# NFIC Nuclear factor 1, Equus caballus

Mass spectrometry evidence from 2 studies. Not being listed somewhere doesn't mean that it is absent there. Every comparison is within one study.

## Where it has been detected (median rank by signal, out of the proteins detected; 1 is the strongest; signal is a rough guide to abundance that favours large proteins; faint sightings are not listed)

• endometrium; no. 990 of 2000 (1 study)
• superficial digital flexor tendon; no. 1800 of 4600 (1 study)
• deep digital flexor tendon; no. 1800 of 3900 (1 study)
• common digital extensor tendon; no. 1800 of 3800 (1 study)